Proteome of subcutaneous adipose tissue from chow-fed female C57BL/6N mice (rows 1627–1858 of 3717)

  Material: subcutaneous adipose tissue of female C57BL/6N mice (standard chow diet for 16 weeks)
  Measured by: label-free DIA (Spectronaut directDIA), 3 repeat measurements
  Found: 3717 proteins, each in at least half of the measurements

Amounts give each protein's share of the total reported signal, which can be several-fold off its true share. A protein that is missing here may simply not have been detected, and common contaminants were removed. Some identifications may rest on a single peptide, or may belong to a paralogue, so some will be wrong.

L3hypdh (Trans-L-3-hydroxyproline dehydratase): 42 ppm; Ntan1 (Protein N-terminal asparagine amidohydrolase): 42 ppm; Ccar2 (Cell cycle and apoptosis regulator protein 2): 42 ppm; Adrb3 (Beta-3 adrenergic receptor): 42 ppm; Vcan (Versican core protein): 42 ppm; Prpf6 (Pre-mRNA-processing factor 6): 42 ppm; Ambp (Protein AMBP): 42 ppm; Rpl19 (Large ribosomal subunit protein eL19): 42 ppm; Hs1bp3 (HCLS1-binding protein 3): 42 ppm; Nnt (NAD(P) transhydrogenase, mitochondrial): 42 ppm.
Aldh3a1 (Aldehyde dehydrogenase, dimeric NADP-preferring): 42 ppm; Rps2 (Small ribosomal subunit protein uS5): 42 ppm; Gpt2 (Alanine aminotransferase 2): 42 ppm; Gripap1 (GRIP1-associated protein 1): 42 ppm; Pon1 (Serum paraoxonase/arylesterase 1): 41 ppm; Mri1 (Methylthioribose-1-phosphate isomerase): 41 ppm; Ppp2ca (Serine/threonine-protein phosphatase 2A catalytic subunit alpha isoform): 41 ppm; Ttll12 (Tubulin--tyrosine ligase-like protein 12): 41 ppm; Sumf2 (Inactive C-alpha-formylglycine-generating enzyme 2): 41 ppm; Map1s (Microtubule-associated protein 1S): 41 ppm.
Limd2 (LIM domain-containing protein 2): 41 ppm; Capn1 (Calpain-1 catalytic subunit): 41 ppm; Rpn2 (Dolichyl-diphosphooligosaccharide--protein glycosyltransferase subunit 2): 41 ppm; Acin1 (Apoptotic chromatin condensation inducer in the nucleus): 41 ppm; Strn3 (Striatin-3): 41 ppm; Fnta (Protein farnesyltransferase/geranylgeranyltransferase type-1 subunit alpha): 41 ppm; Ctnnb1 (Catenin beta-1): 41 ppm; Lsm2 (U6 snRNA-associated Sm-like protein LSm2): 41 ppm; Atl3 (Atlastin-3): 41 ppm; Kcna10 (Potassium voltage-gated channel subfamily A member 10): 41 ppm.
Hebp1 (Heme-binding protein 1): 41 ppm; Serpina10 (Protein Z-dependent protease inhibitor): 41 ppm; Isoc1 (Isochorismatase domain-containing protein 1): 41 ppm; Aspa (Aspartoacylase): 41 ppm; Nras (GTPase NRas): 41 ppm; Rbp1 (Retinol-binding protein 1): 41 ppm; Gale (UDP-glucose 4-epimerase): 41 ppm; Ces1 (Liver carboxylesterase 1): 41 ppm, detected in 2 of 3; Psmd13 (26S proteasome non-ATPase regulatory subunit 13): 40 ppm; Lgmn (Legumain): 40 ppm.
Sephs1 (Selenide, water dikinase 1): 40 ppm; Pck2 (Phosphoenolpyruvate carboxykinase [GTP], mitochondrial): 40 ppm; Cpsf7 (Cleavage and polyadenylation specificity factor subunit 7): 40 ppm; Slc22a3 (Solute carrier family 22 member 3): 40 ppm; Sar1b (Small COPII coat GTPase SAR1B): 40 ppm; Glg1 (Golgi apparatus protein 1): 40 ppm; Dbn1 (Drebrin): 40 ppm; Mtdh (Protein LYRIC): 40 ppm; Pld3 (5'-3' exonuclease PLD3): 40 ppm; Rbm5 (RNA-binding protein 5): 40 ppm.
Cd209b (CD209 antigen-like protein B): 40 ppm; Gpx4 (Phospholipid hydroperoxide glutathione peroxidase GPX4): 40 ppm; Lin7c (Protein lin-7 homolog C): 40 ppm; Pbld2 (Phenazine biosynthesis-like domain-containing protein 2): 40 ppm; Nisch (Nischarin): 40 ppm; Ncoa5 (Nuclear receptor coactivator 5): 40 ppm; Smc1a (Structural maintenance of chromosomes protein 1A): 40 ppm; Emc2 (ER membrane protein complex subunit 2): 40 ppm; Mfap1a (Microfibrillar-associated protein 1A): 40 ppm; Tktl2 (Transketolase-like protein 2): 40 ppm.
Ap3s1 (AP-3 complex subunit sigma-1): 40 ppm; Anp32a (Acidic leucine-rich nuclear phosphoprotein 32 family member A): 40 ppm; Rab10 (Ras-related protein Rab-10): 40 ppm; Cyrib (CYFIP-related Rac1 interactor B): 40 ppm; Eif2s3x (Eukaryotic translation initiation factor 2 subunit 3, X-linked): 40 ppm; Sgta (Small glutamine-rich tetratricopeptide repeat-containing protein alpha): 40 ppm; Dpep2 (Dipeptidase 2): 40 ppm; Clpp (ATP-dependent Clp protease proteolytic subunit, mitochondrial): 40 ppm; Dnpep (Aspartyl aminopeptidase): 40 ppm; Fkbp5 (Peptidyl-prolyl cis-trans isomerase FKBP5): 40 ppm.
Stx17 (Syntaxin-17): 40 ppm; Map1b (Microtubule-associated protein 1B): 40 ppm; Vars1 (Valine--tRNA ligase): 40 ppm; P18524 (Ig heavy chain V region RF): 40 ppm; Eif3k (Eukaryotic translation initiation factor 3 subunit K): 40 ppm; Ndufb8 (NADH dehydrogenase [ubiquinone] 1 beta subcomplex subunit 8, mitochondrial): 40 ppm; Gys1 (Glycogen [starch] synthase, muscle): 39 ppm; Mpc1 (Mitochondrial pyruvate carrier 1): 39 ppm; Ndufa9 (NADH dehydrogenase [ubiquinone] 1 alpha subcomplex subunit 9, mitochondrial): 39 ppm; Scarb2 (Lysosome membrane protein 2): 39 ppm.
Adprh (ADP-ribosylhydrolase ARH1): 39 ppm; Ndufa4 (Cytochrome c oxidase subunit NDUFA4): 39 ppm; QNG1 (Queuosine 5'-phosphate N-glycosylase/hydrolase): 39 ppm; Pdia5 (Protein disulfide-isomerase A5): 39 ppm; Ahcyl2 (Putative adenosylhomocysteinase 3): 39 ppm; Tollip (Toll-interacting protein): 39 ppm; Timm13 (Mitochondrial import inner membrane translocase subunit Tim13): 39 ppm; Tsnax (Translin-associated protein X): 39 ppm; Cox7c (Cytochrome c oxidase subunit 7C, mitochondrial): 39 ppm; Lgalsl (Galectin-related protein): 39 ppm, detected in 2 of 3.
Pecr (Peroxisomal trans-2-enoyl-CoA reductase): 39 ppm; Exosc6 (Exosome complex component MTR3): 39 ppm; Mtfr1l (Mitochondrial fission regulator 1-like): 39 ppm; Arhgap17 (Rho GTPase-activating protein 17): 39 ppm; Gpc1 (Glypican-1): 39 ppm, detected in 2 of 3; Stk4 (Serine/threonine-protein kinase 4): 39 ppm; Dhx15 (ATP-dependent RNA helicase DHX15): 39 ppm; Ddx6 (Probable ATP-dependent RNA helicase DDX6): 39 ppm; Nup98 (Nuclear pore complex protein Nup98-Nup96): 39 ppm; Tppp (Tubulin polymerization-promoting protein): 39 ppm.
Pafah1b3 (Platelet-activating factor acetylhydrolase IB subunit alpha1): 38 ppm; Gga1 (ADP-ribosylation factor-binding protein GGA1): 38 ppm; Dhrs7b (Dehydrogenase/reductase SDR family member 7B): 38 ppm; Arhgef7 (Rho guanine nucleotide exchange factor 7): 38 ppm; Aimp1 (Aminoacyl tRNA synthase complex-interacting multifunctional protein 1): 38 ppm; Phldb1 (Pleckstrin homology-like domain family B member 1): 38 ppm; Icam1 (Intercellular adhesion molecule 1): 38 ppm; Rala (Ras-related protein Ral-A): 38 ppm; Rpl12 (Large ribosomal subunit protein uL11): 38 ppm; Npr3 (Atrial natriuretic peptide receptor 3): 38 ppm.
Rab5a (Ras-related protein Rab-5A): 38 ppm; Psme2 (Proteasome activator complex subunit 2): 38 ppm; Sfxn3 (Sideroflexin-3): 38 ppm; Sfxn1 (Sideroflexin-1): 38 ppm; Mcts1 (Malignant T-cell-amplified sequence 1): 38 ppm; Slc16a1 (Monocarboxylate transporter 1): 38 ppm; Lypla2 (Acyl-protein thioesterase 2): 38 ppm; Wars1 (Tryptophan--tRNA ligase, cytoplasmic): 38 ppm; Ifi30 (Gamma-interferon-inducible lysosomal thiol reductase): 38 ppm; Masp1 (Mannan-binding lectin serine protease 1): 38 ppm.
Serping1 (Plasma protease C1 inhibitor): 38 ppm; Arl3 (ADP-ribosylation factor-like protein 3): 38 ppm; Eif4a1 (Eukaryotic initiation factor 4A-I): 38 ppm; Cspg4 (Chondroitin sulfate proteoglycan 4): 38 ppm; Mad1l1 (Mitotic spindle assembly checkpoint protein MAD1): 38 ppm; Dhrs4 (Dehydrogenase/reductase SDR family member 4): 38 ppm; Arhgef6 (Rho guanine nucleotide exchange factor 6): 38 ppm; Asns (Asparagine synthetase [glutamine-hydrolyzing]): 38 ppm; Ankrd44 (Serine/threonine-protein phosphatase 6 regulatory ankyrin repeat subunit B): 38 ppm; Hectd1 (E3 ubiquitin-protein ligase HECTD1): 38 ppm.
Yes1 (Tyrosine-protein kinase Yes): 38 ppm; Tmem205 (Transmembrane protein 205): 38 ppm; Lin7a (Protein lin-7 homolog A): 37 ppm; Lyplal1 (Lysophospholipase-like protein 1): 37 ppm; Impdh2 (Inosine-5'-monophosphate dehydrogenase 2): 37 ppm; Ighv1-84 (Immunoglobulin heavy variable 1-84): 37 ppm; Klc1 (Kinesin light chain 1): 37 ppm; Cdk5rap3 (CDK5 regulatory subunit-associated protein 3): 37 ppm; Bst2 (Bone marrow stromal antigen 2): 37 ppm; Snta1 (Alpha-1-syntrophin): 37 ppm.
Bola1 (BolA-like protein 1): 37 ppm; Sult1a1 (Sulfotransferase 1A1): 37 ppm; Mmp2 (72 kDa type IV collagenase): 37 ppm; Spcs2 (Signal peptidase complex subunit 2): 37 ppm; Rps10 (Small ribosomal subunit protein eS10): 37 ppm; Aip (AH receptor-interacting protein): 37 ppm; Q8VE95 (UPF0598 protein C8orf82 homolog): 37 ppm; Itgav (Integrin alpha-V): 37 ppm; Tns2 (Tensin-2): 37 ppm; Dido1 (Death-inducer obliterator 1): 37 ppm.
Cdc42bpb (Serine/threonine-protein kinase MRCK beta): 37 ppm; Rbm17 (Splicing factor 45): 37 ppm; Stard10 (START domain-containing protein 10): 37 ppm; Ipo7 (Importin-7): 37 ppm; Pcyt2 (Ethanolamine-phosphate cytidylyltransferase): 37 ppm; Fnbp1 (Formin-binding protein 1): 37 ppm; Atp6v1g1 (V-type proton ATPase subunit G 1): 37 ppm; Rpl23a (Large ribosomal subunit protein uL23): 37 ppm; Acox1 (Peroxisomal acyl-coenzyme A oxidase 1): 37 ppm; Nop58 (Nucleolar protein 58): 37 ppm.
Itsn1 (Intersectin-1): 37 ppm; Itgb4 (Integrin beta-4): 37 ppm; Arfgap2 (ADP-ribosylation factor GTPase-activating protein 2): 36 ppm; Cd200 (OX-2 membrane glycoprotein): 36 ppm; Gatad2b (Transcriptional repressor p66-beta): 36 ppm; Pecam1 (Platelet endothelial cell adhesion molecule): 36 ppm; Qars1 (Glutamine--tRNA ligase): 36 ppm; Sntb2 (Beta-2-syntrophin): 36 ppm; Mtr (Methionine synthase): 36 ppm; Lemd2 (LEM domain-containing protein 2): 36 ppm.
Pbdc1 (Protein PBDC1): 36 ppm; Farsb (Phenylalanine--tRNA ligase beta subunit): 36 ppm; Igfals (Insulin-like growth factor-binding protein complex acid labile subunit): 36 ppm; Sae1 (SUMO-activating enzyme subunit 1): 36 ppm; Nomo1 (BOS complex subunit NOMO1): 36 ppm; Lancl1 (Glutathione S-transferase LANCL1): 36 ppm; Scamp3 (Secretory carrier-associated membrane protein 3): 36 ppm; Plaa (Phospholipase A-2-activating protein): 36 ppm; Rbpms (RNA-binding protein with multiple splicing): 36 ppm; Ggt1 (Glutathione hydrolase 1 proenzyme): 36 ppm.
Pym1 (Partner of Y14 and mago): 36 ppm; Paox (Peroxisomal N(1)-acetyl-spermine/spermidine oxidase): 36 ppm; Sf3a3 (Splicing factor 3A subunit 3): 36 ppm; Lifr (Leukemia inhibitory factor receptor): 36 ppm; Hnmt (Histamine N-methyltransferase): 36 ppm; IntS13 (Integrator complex subunit 13): 36 ppm; Tmx3 (Protein disulfide-isomerase TMX3): 36 ppm; Tpm3 (Tropomyosin alpha-3 chain): 36 ppm; Acad10 (Acyl-CoA dehydrogenase family member 10): 36 ppm; Ppif (Peptidyl-prolyl cis-trans isomerase F, mitochondrial): 36 ppm.
Thoc6 (THO complex subunit 6 homolog): 36 ppm; Rpl26 (Large ribosomal subunit protein uL24): 35 ppm; Rab34 (Ras-related protein Rab-34): 35 ppm; Phlda3 (Pleckstrin homology-like domain family A member 3): 35 ppm; Top1 (DNA topoisomerase 1): 35 ppm; Vbp1 (Prefoldin subunit 3): 35 ppm; Lcn5 (Epididymal-specific lipocalin-5): 35 ppm, detected in 2 of 3; H2-Q10 (H-2 class I histocompatibility antigen, Q10 alpha chain): 35 ppm; Atg3 (Ubiquitin-like-conjugating enzyme ATG3): 35 ppm; Cnpy2 (Protein canopy homolog 2): 35 ppm.
Itgam (Integrin alpha-M): 35 ppm; Nmral1 (NmrA-like family domain-containing protein 1): 35 ppm; Pin1 (Peptidyl-prolyl cis-trans isomerase NIMA-interacting 1): 35 ppm, detected in 2 of 3; Plin3 (Perilipin-3): 35 ppm; Ptgfrn (Prostaglandin F2 receptor negative regulator): 35 ppm; Chchd2 (Coiled-coil-helix-coiled-coil-helix domain-containing protein 2): 35 ppm; Osgep (tRNA N6-adenosine threonylcarbamoyltransferase): 35 ppm; Emilin1 (EMILIN-1): 35 ppm; Mecr (Enoyl-[acyl-carrier-protein] reductase, mitochondrial): 35 ppm; Adpgk (ADP-dependent glucokinase): 35 ppm.
Exosc8 (Exosome complex component RRP43): 35 ppm; Pcbd2 (Pterin-4-alpha-carbinolamine dehydratase 2): 35 ppm; Hcfc1 (Host cell factor 1): 35 ppm; Plod1 (Procollagen-lysine,2-oxoglutarate 5-dioxygenase 1): 35 ppm; Cnn1 (Calponin-1): 35 ppm; Rpl3 (Large ribosomal subunit protein uL3): 35 ppm; Lxn (Latexin): 35 ppm; Tgfbi (Transforming growth factor-beta-induced protein ig-h3): 35 ppm; Ablim2 (Actin-binding LIM protein 2): 35 ppm; Szrd1 (SUZ RNA-binding domain-containing): 35 ppm.
Bcas1 (Breast carcinoma-amplified sequence 1 homolog): 35 ppm; Txndc9 (Thioredoxin domain-containing protein 9): 35 ppm, detected in 2 of 3; Ppp2r5a (Serine/threonine-protein phosphatase 2A 56 kDa regulatory subunit alpha isoform): 35 ppm; Atp5mg (ATP synthase F(0) complex subunit g, mitochondrial): 35 ppm; Smarcb1 (SWI/SNF-related matrix-associated actin-dependent regulator of chromatin subfamily B member 1): 35 ppm; Creld1 (Protein disulfide isomerase Creld1): 35 ppm; Picalm (Phosphatidylinositol-binding clathrin assembly protein): 35 ppm; Endog (Endonuclease G, mitochondrial): 35 ppm; Palm (Paralemmin-1): 35 ppm; Prxl2b (Prostamide/prostaglandin F synthase): 34 ppm.
Psph (Phosphoserine phosphatase): 34 ppm; Shtn1 (Shootin-1): 34 ppm.